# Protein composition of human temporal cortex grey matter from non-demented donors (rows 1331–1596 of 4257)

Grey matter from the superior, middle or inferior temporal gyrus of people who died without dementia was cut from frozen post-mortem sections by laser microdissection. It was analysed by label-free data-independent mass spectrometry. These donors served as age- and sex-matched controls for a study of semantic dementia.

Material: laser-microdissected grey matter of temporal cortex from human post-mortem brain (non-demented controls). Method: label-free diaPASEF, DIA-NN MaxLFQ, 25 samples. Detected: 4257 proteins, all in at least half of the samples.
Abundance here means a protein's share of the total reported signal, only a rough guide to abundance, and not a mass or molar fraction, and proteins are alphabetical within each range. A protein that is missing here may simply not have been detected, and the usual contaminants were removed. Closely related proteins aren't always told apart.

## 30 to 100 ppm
Lysophosphatidylserine lipase ABHD12 (ABHD12); Acetyl-CoA carboxylase 1 (ACACA); Complex I assembly factor ACAD9, mitochondrial (ACAD9); Short/branched chain specific acyl-CoA dehydrogenase, mitochondrial (ACADSB); Alpha-centractin (ACTR1A); 1-acyl-sn-glycerol-3-phosphate acyltransferase alpha (AGPAT1); Agrin (AGRN); Adenosylhomocysteinase 3 (AHCYL2); Aldo-keto reductase family 1 member B1 (AKR1B1); Aldo-keto reductase family 1 member C3 (AKR1C3); Aldehyde dehydrogenase 1A1 (ALDH1A1); Retinal dehydrogenase 2 (ALDH1A2/ALDH1A1/ALDH2/…); Aldehyde dehydrogenase family 3 member A2 (ALDH3A2); Rabankyrin-5 (ANKFY1); Annexin A2 (ANXA2); AP-1 complex subunit sigma-1A (AP1S1); DCC-interacting protein 13-alpha (APPL1); Rho guanine nucleotide exchange factor 7 (ARHGEF7); ADP-ribosylation factor-like protein 1 (ARL1); Arf-GAP with SH3 domain, ANK repeat and PH domain-containing protein 1 (ASAP1); Argininosuccinate synthase (ASS1); Alpha-tubulin N-acetyltransferase 1 (ATAT1); Ubiquitin-like-conjugating enzyme ATG3 (ATG3); BAI1-associated protein 3 (BAIAP3); BCAS3 microtubule associated cell migration factor (BCAS3); Complement C1q subcomponent subunit C (C1QC); Calcium-binding protein 39-like (CAB39L); Peripheral plasma membrane protein CASK (CASK).
Caveolae-associated protein 1 (CAVIN1); Coiled-coil domain-containing protein 93 (CCDC93); CD82 antigen (CD82); CDP-diacylglycerol--inositol 3-phosphatidyltransferase (CDIPT); Phosphatidate cytidylyltransferase 2 (CDS2); Centrosomal protein of 170 kDa protein B (CEP170B); MICOS complex subunit MIC25 (CHCHD6); Cold-inducible RNA-binding protein (CIRBP); Claudin domain-containing protein 1 (CLDND1); Calsyntenin-1 (CLSTN1); Calponin-3 (CNN3); Protein canopy homolog 2 (CNPY2); Coatomer subunit beta (COPB1); Ubiquinone biosynthesis monooxygenase COQ6, mitochondrial (COQ6); Cysteine-rich protein 2 (CRIP2); Cystatin-C (CST3); Catenin delta-2 (CTNND2); Cullin-1 (CUL1); Cullin-2 (CUL2); Ubiquitin carboxyl-terminal hydrolase CYLD (CYLD); Lipoamide acyltransferase component of branched-chain alpha-keto acid dehydrogenase complex, mitochondrial (DBT); Putative hydrolase DDAH2 (DDAH2); Probable ATP-dependent RNA helicase DDX17 (DDX17); Dickkopf-related protein 3 (DKK3); Disks large homolog 3 (DLG3); Double C2-like domain-containing protein alpha (DOC2A); Dystonin (DST); Nondiscriminating glutamyl-tRNA synthetase EARS2, mitochondrial (EARS2).
Eukaryotic translation initiation factor 3 subunit E (EIF3E); Eukaryotic translation initiation factor 3 subunit F (EIF3F); Eukaryotic translation initiation factor 3 subunit K (EIF3K); Eukaryotic translation initiation factor 4 gamma 1 (EIF4G1); ELAV-like protein 2 (ELAVL2); ELAV-like protein 4 (ELAVL4/ELAVL2/ELAVL3); Glycerophosphocholine cholinephosphodiesterase ENPP6 (ENPP6); EPM2A-interacting protein 1 (EPM2AIP1); Erlin-2 (ERLIN2); Extended synaptotagmin-2 (ESYT2); Eukaryotic peptide chain release factor subunit 1 (ETF1); Electron transfer flavoprotein subunit beta (ETFB); Exocyst complex component 2 (EXOC2); Exocyst complex component 3 (EXOC3); Exocyst complex component 7 (EXOC7); Protein lifeguard 2 (FAIM2); Protein FAM171B (FAM171B); Ferrochelatase, mitochondrial (FECH); Fibrinogen alpha chain (FGA); Fibrinogen gamma chain (FGG); Mitochondrial fission 1 protein (FIS1); Filamin-C (FLNC); RNA-binding protein FUS (FUS); Tyrosine-protein kinase Fyn (FYN); Glutamate decarboxylase 1 (GAD1); GTPase-activating protein and VPS9 domain-containing protein 1 (GAPVD1); Trifunctional purine biosynthetic protein adenosine-3 (GART); Glutamate--cysteine ligase catalytic subunit (GCLC).
Ganglioside-induced differentiation-associated protein 1-like 1 (GDAP1L1); Glutathione hydrolase 7 (GGT7); Glutaredoxin-3 (GLRX3); Golgin subfamily A member 7B (GOLGA7B); Glycerol-3-phosphate dehydrogenase [NAD(+)], cytoplasmic (GPD1); GRIP1-associated protein 1 (GRIPAP1); Metabotropic glutamate receptor 3 (GRM3); Metabotropic glutamate receptor 5 (GRM5); Glutathione S-transferase kappa 1 (GSTK1); Histone H2B type 3-B (H2BC26); E3 ubiquitin-protein ligase HECTD1 (HECTD1); Probable E3 ubiquitin-protein ligase HERC4 (HERC4); 3-hydroxyisobutyryl-CoA hydrolase, mitochondrial (HIBCH); Heterogeneous nuclear ribonucleoprotein D-like (HNRNPDL); Heterogeneous nuclear ribonucleoprotein H (HNRNPH1); Heterogeneous nuclear ribonucleoprotein L (HNRNPL); Heterogeneous nuclear ribonucleoprotein U-like protein 2 (HNRNPUL2); Hypoxanthine-guanine phosphoribosyltransferase (HPRT1); Huntingtin (HTT); E3 ubiquitin-protein ligase HUWE1 (HUWE1); Hyccin 2 (HYCC2); Inositol polyphosphate-4-phosphatase type I A (INPP4A); Inositol polyphosphate-5-phosphatase A (INPP5A); IST1 homolog (IST1); Integrin beta-1 (ITGB1); Inositol 1,4,5-trisphosphate-gated calcium channel ITPR1 (ITPR1); Lysine--tRNA ligase (KARS1); Kinesin light chain 2 (KLC2).
Lysosome-associated membrane glycoprotein 5 (LAMP5); Leucine--tRNA ligase, mitochondrial (LARS2); Leucine carboxyl methyltransferase 1 (LCMT1); Galectin-3-binding protein (LGALS3BP); Prolow-density lipoprotein receptor-related protein 1 (LRP1); Leucine-rich repeat-containing protein 40 (LRRC40); Microtubule-associated protein 1S (MAP1S); Dual specificity mitogen-activated protein kinase kinase 2 (MAP2K2); Microtubule-associated protein RP/EB family member 1 (MAPRE1); Methionine--tRNA ligase, cytoplasmic (MARS1); Mitofusin-2 (MFN2); Methylmalonyl-CoA mutase, mitochondrial (MMUT); Mitochondrial amidoxime reducing component 2 (MTARC2); Metaxin-1 (MTX1); Myelin expression factor 2 (MYEF2); Myosin-11 (MYH11); Myosin regulatory light polypeptide 9 (MYL9); NEDD8-activating enzyme E1 regulatory subunit (NAE1); N-acetylneuraminate-9-phosphate synthase (NANS); NADH dehydrogenase [ubiquinone] 1 alpha subcomplex subunit 8 (NDUFA8); NADH dehydrogenase [ubiquinone] iron-sulfur protein 4, mitochondrial (NDUFS4); Neogenin (NEO1); Neurolysin, mitochondrial (NLN); Nucleoside diphosphate kinase B (NME2); Nucleophosmin (NPM1); 5'-nucleotidase domain-containing protein 3 (NT5DC3); NudC domain-containing protein 3 (NUDCD3); Noelin-3 (OLFM3).
Optic atrophy 3 protein (OPA3); Optineurin (OPTN); Oxysterol-binding protein-related protein 1 (OSBPL1A); Oxysterol-binding protein-related protein 8 (OSBPL8); Proliferation-associated protein 2G4 (PA2G4); Polyadenylate-binding protein-interacting protein 1 (PAIP1); Serine/threonine-protein kinase PAK 2 (PAK2); Pre-B-cell leukemia transcription factor-interacting protein 1 (PBXIP1); Poly(rC)-binding protein 3 (PCBP3/PCBP1/PCBP2); Propionyl-CoA carboxylase beta chain, mitochondrial (PCCB); Protein piccolo (PCLO); [Pyruvate dehydrogenase (acetyl-transferring)] kinase isozyme 2, mitochondrial (PDK2); Phosphoglucomutase-1 (PGM1); Phosphoinositide 3-kinase regulatory subunit 4 (PIK3R4); Phosphatidylinositol 5-phosphate 4-kinase type-2 alpha (PIP4K2A); Plastin-3 (PLS3); Phosphomevalonate kinase (PMVK); Neurabin-2 (PPP1R9B); Serine/threonine-protein phosphatase 2A 56 kDa regulatory subunit gamma isoform (PPP2R5C); Serine/threonine-protein phosphatase 6 regulatory subunit 2 (PPP6R2); Prolyl endopeptidase (PREP); 5'-AMP-activated protein kinase catalytic subunit alpha-2 (PRKAA2); Protein arginine N-methyltransferase 1 (PRMT1); Protein arginine N-methyltransferase 5 (PRMT5); Proline-rich transmembrane protein 3 (PRRT3); Proteasome subunit alpha type-1 (PSMA1); Proteasome subunit alpha type-7 (PSMA7); 26S proteasome regulatory subunit 10B (PSMC6).
26S proteasome non-ATPase regulatory subunit 14 (PSMD14); 26S proteasome non-ATPase regulatory subunit 4 (PSMD4); 26S proteasome non-ATPase regulatory subunit 5 (PSMD5); 26S proteasome non-ATPase regulatory subunit 6 (PSMD6); 26S proteasome non-ATPase regulatory subunit 7 (PSMD7); Proteasome inhibitor PI31 subunit (PSMF1); Tyrosine-protein phosphatase non-receptor type 23 (PTPN23); Receptor-type tyrosine-protein phosphatase delta (PTPRD); Receptor-type tyrosine-protein phosphatase epsilon (PTPRE); Ras-related protein Rab-33A (RAB33A); Ras-related protein Rab-33B (RAB33B); Geranylgeranyl transferase type-2 subunit alpha (RABGGTA); UV excision repair protein RAD23 homolog B (RAD23B); Ran-specific GTPase-activating protein (RANBP1); Reticulocalbin-1 (RCN1); RAB11-binding protein RELCH (RELCH); Raftlin (RFTN1); Regulator of G-protein signaling 6 (RGS6); Rho-related GTP-binding protein RhoG (RHOG); Chaperone Ric-8A (RIC8A); Regulating synaptic membrane exocytosis protein 1 (RIMS1); Regulating synaptic membrane exocytosis protein 3 (RIMS3); Aminopeptidase B (RNPEP); Large ribosomal subunit protein eL15 (RPL15); Large ribosomal subunit protein eL19 (RPL19); Large ribosomal subunit protein eL31 (RPL31); Large ribosomal subunit protein eL33 (RPL35A); Small ribosomal subunit protein uS17 (RPS11).
Small ribosomal subunit protein uS3 (RPS3); Small ribosomal subunit protein eS8 (RPS8); RNA 3'-terminal phosphate cyclase (RTCA); Reticulon-4 receptor-like 2 (RTN4RL2); RuvB-like 2 (RUVBL2); Small COPII coat GTPase SAR1B (SAR1B); Serine--tRNA ligase, mitochondrial (SARS2); Methanethiol oxidase (SELENBP1); Serine hydroxymethyltransferase, mitochondrial (SHMT2); Tricarboxylate transport protein, mitochondrial (SLC25A1); Mitochondrial carnitine/acylcarnitine carrier protein (SLC25A20); Mitochondrial adenyl nucleotide antiporter SLC25A23 (SLC25A23); Mitochondrial outer membrane protein SLC25A46 (SLC25A46); Long-chain fatty acid transport protein 1 (SLC27A1); Long-chain fatty acid transport protein 4 (SLC27A4); Zinc transporter ZIP10 (SLC39A10); Large neutral amino acids transporter small subunit 1 (SLC7A5); Stromal membrane-associated protein 2 (SMAP2); Structural maintenance of chromosomes protein 1A (SMC1A); Sorbin and SH3 domain-containing protein 1 (SORBS1); Spermatogenesis-associated protein 20 (SPATA20); Proto-oncogene tyrosine-protein kinase Src (SRC); Sorcin (SRI); Serine/arginine-rich splicing factor 3 (SRSF3); Signal transducer and activator of transcription 1-alpha/beta (STAT1); STE20/SPS1-related proline-alanine-rich protein kinase (STK39); Stathmin (STMN1); Stomatin-like protein 2, mitochondrial (STOML2).
E3 ubiquitin-protein ligase CHIP (STUB1); Syntaxin-4 (STX4); Nesprin-1 (SYNE1); TAR DNA-binding protein 43 (TARDBP); Threonine--tRNA ligase 1, cytoplasmic (TARS1); Very-long-chain enoyl-CoA reductase (TECR); Transcription factor A, mitochondrial (TFAM); Threonine synthase-like 1 (THNSL1); Talin-1 (TLN1); Voltage-gated monoatomic cation channel TMEM109 (TMEM109); Transmembrane protein 160 (TMEM160); Novel acetylcholine receptor chaperone (TMEM35A); Lamina-associated polypeptide 2, isoform alpha (TMPO); Mitochondrial import receptor subunit TOM20 homolog (TOMM20); DNA topoisomerase 2-beta (TOP2B); Tumor protein D54 (TPD52L2); Trafficking protein particle complex subunit 4 (TRAPPC4); Trafficking protein particle complex subunit 9 (TRAPPC9); Translin (TSN); Tetratricopeptide repeat protein 1 (TTC1); Titin (TTN); Twinfilin-2 (TWF2); Thioredoxin domain-containing protein 17 (TXNDC17); Thioredoxin-like protein 1 (TXNL1); Splicing factor U2AF 35 kDa subunit (U2AF1); Ubiquitin-like modifier-activating enzyme 5 (UBA5); E3 ubiquitin-protein ligase UBR4 (UBR4); Ubiquitin carboxyl-terminal hydrolase isozyme L3 (UCHL3).
Ubiquitin carboxyl-terminal hydrolase isozyme L5 (UCHL5); UDP-glucose:glycoprotein glucosyltransferase 1 (UGGT1); Regulator of nonsense transcripts 1 (UPF1); Ubiquitin carboxyl-terminal hydrolase 11 (USP11); Ubiquitin carboxyl-terminal hydrolase 7 (USP7); Ubiquitin carboxyl-terminal hydrolase 9X (USP9X); Protein VAC14 homolog (VAC14); Vinculin (VCL); Vacuolar protein sorting-associated protein 33B (VPS33B); Vacuolar protein sorting-associated protein 45 (VPS45); Vacuolar protein sorting-associated protein 52 homolog (VPS52); Actin nucleation-promoting factor WASL (WASL); WD repeat and FYVE domain-containing protein 1 (WDFY1); Zinc finger CCCH-type antiviral protein 1 (ZC3HAV1).